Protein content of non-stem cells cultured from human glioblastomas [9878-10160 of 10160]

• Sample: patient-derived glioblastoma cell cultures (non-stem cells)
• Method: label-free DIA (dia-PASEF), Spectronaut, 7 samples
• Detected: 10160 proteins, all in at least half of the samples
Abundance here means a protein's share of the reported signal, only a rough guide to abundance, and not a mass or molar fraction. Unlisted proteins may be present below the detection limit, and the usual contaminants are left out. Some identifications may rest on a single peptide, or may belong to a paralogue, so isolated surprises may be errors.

Gene name	Share (ppm)
LRIG2	1.7
DKK2	1.7
LRRC58	1.7
NPAT	1.7
ADAM23	1.7
PIMREG	1.7
PDE8B	1.7
KCND3	1.7
ELL2	1.7
EPHA7	1.7
FAM180A	1.7
CSTPP1	1.7
CHTF8	1.7
ZBTB2	1.7
GAS8	1.7
RAB39A	1.7
ZHX1-C8orf76/C8orf76	1.7
REST	1.7
KLHL15	1.7
ARL16	1.7
TPGS2	1.7
ZNF335	1.7
CHST11	1.7
SPIDR	1.6
ZC3H12A	1.6
RBM48	1.6
ANKRD13B	1.6
TSPYL2	1.6
RHBDF2	1.6
POC1A	1.6
EYA4	1.6
ZBTB11	1.6
ZCCHC7	1.6
LZTS3	1.6
FLT1	1.6
JADE1	1.6
MSANTD3	1.6
FAM219B	1.6
WIPF3	1.6
FJX1	1.6
C1QTNF5	1.6
E2F1	1.6
FANCG	1.6
GALNT13	1.6
EEIG2	1.6
HPS4	1.6
TMEM132C	1.6
MAGEF1	1.6
ZFP90	1.6
OLFM1	1.6
ZFPM2	1.6
MTHFD2L	1.6
PRKN	1.6
PNMA8B	1.6
PLEKHM3	1.6
PALB2	1.6
APLF	1.6
SNCB	1.6
ENTPD3	1.6
NR1D1	1.6
HASPIN	1.6
SH3RF2	1.6
TERF1	1.6
CNTROB	1.6
USP1	1.6
HK3	1.6
RECQL4	1.6
SOCS6	1.5
PPP1R15B	1.5
SGO2	1.5
ATXN7L3	1.5
BOC	1.5
CENPO	1.5
HHIPL1	1.5
RCOR2	1.5
YY1AP1	1.5
MTARC1	1.5
CCNT2	1.5
SETD6	1.5
FBF1	1.5
LYVE1	1.5
DACT1	1.5
STK32A	1.5
CPAP	1.5
TCF7L1	1.5
STAB1	1.5
RCAN2	1.5
EVI2B	1.5
SLC47A1	1.5
TUBG2	1.5
ZMYM6	1.5
CCDC61	1.5
LEPR	1.5
CEP83	1.5
NSUN3	1.5
PAQR5	1.5
RBM41	1.5
GIMAP5	1.5
TFAP2C	1.5
UBN1	1.5
SH3BP5	1.5
WDR46	1.5
MATN3	1.5
SUSD6	1.5
ELMOD1	1.4
FAM200A	1.4
TMTC1	1.4
NAV2	1.4
OAF	1.4
GAS1	1.4
TICAM2	1.4
SLC12A5	1.4
RFNG	1.4
ZNF614	1.4
SLC25A28	1.4
SNAPC4	1.4
FAM161A	1.4
BAALC	1.4
LOC122526780	1.4
ZBTB12	1.4
USP36	1.4
GKAP1	1.4
SFR1	1.4
CDS1	1.4
SBNO2	1.4
ZNF358	1.4
SMIM8	1.4
APOLD1	1.4
TOGARAM1	1.4
KLF5	1.4
JARID2	1.4
CDC25C	1.4
ZNF280D	1.3
BTG3	1.3
CAPN10	1.3
PAQR4	1.3
SAPCD2	1.3
ZNF423	1.3
ITGB2	1.3
ZNF121	1.3
ELK3	1.3
MYOCD	1.3
MIS18BP1	1.3
PTPRU	1.3
ULBP3	1.3
PPP1R14C	1.3
ZC3H12C	1.3
ESCO2	1.3
ZNF703	1.3
INVS	1.3
ROBO4	1.3
TOB2	1.2
CADM2	1.2
PELI1	1.2
CDC7	1.2
ZC3H10	1.2
ZFP1	1.2
CCDC14	1.2
NPHP4	1.2
ERCC8	1.2
TYRO3	1.2
GFOD1	1.2
ZNF646	1.2
LIF	1.2
SHC2	1.2
EPHA4	1.2
FOXO1	1.2
PRRG1	1.2
ARHGAP28	1.2
ZNF791	1.2
INAFM2	1.1
MDGA2	1.1
SPATA6	1.1
UBN2	1.1
IPMK	1.1
GBP5	1.1
GADD45B	1.1
ZNF398	1.1
TP53I13	1.1
SGO1	1.1
SWSAP1	1.1
ADM	1.1
PNMA8A	1.1
CEP68	1.1
PODXL2	1.1
CASP8AP2	1.1
SNRNP48	1.1
RPGRIP1L	1.1
FIRRM	1
DGKG	1
TRMO	1
MIS18A	1
SOCS2	1
TEDC1	1
RUSC2	1
ATP23	1
ZNF71	1
AASDH	1
ZNF189	1
IL1R1	0.99
ZBTB14	0.99
ATOSB	0.99
SLC25A38	0.99
ICA1L	0.98
TRPV4	0.97
SLC19A3	0.97
PLA2G2D	0.97
MBNL3	0.96
MASP2	0.94
CCDC77	0.94
TRMT12	0.94
ZNF35	0.94
PHC1	0.92
ADAMTS16	0.92
LRP11	0.91
MEX3B	0.91
MACROH2A2	0.91
CEP164	0.9
HGF	0.9
PHIP	0.9
CBLN4	0.89
SETD5	0.89
SFI1	0.89
HSD17B2	0.88
LEF1	0.88
ZNF805	0.87
SLC27A6	0.85
ZNF551	0.85
OLFML2B	0.85
ZBTB41	0.84
BAZ2B	0.83
RBAK	0.83
HIVEP3	0.81
HECW1	0.81
RAD52	0.81
TSNAXIP1	0.8
EGFL7	0.79
PCDHB14	0.78
ZDHHC9	0.78
TOPAZ1	0.78
ADCY2	0.77
FHOD3	0.77
LCOR	0.72
ZFP62	0.72
SCMH1	0.71
ZKSCAN3	0.71
IPP	0.68
PARVG	0.64
ZSCAN20	0.64
SPRED3	0.63
RWDD3	0.62
KLHL8	0.62
SNPH	0.61
ZNF544	0.61
PRR16	0.6
ZNF689	0.59
ZNF41	0.59
FAM241A	0.59
RCSD1	0.57
SLX4IP	0.56
SPRING1	0.56
MT1F	0.55
SCN5A	0.52
MYOZ1	0.51
MILR1	0.49
ZNF280C	0.47
ZNF567	0.47
DUSP16	0.46
ELK4	0.45
BCL7A	0.44
AKIP1	0.44
ZNF331	0.43
CNR1	0.43
TOB1	0.35
TRIM35	0.33
FHDC1	0.32
C2orf42	0.32
PHF24	0.3
TNFRSF19	0.3
DUSP5	0.29
TMEM117	0.25
ZNF84	0.22
TLL2	0.22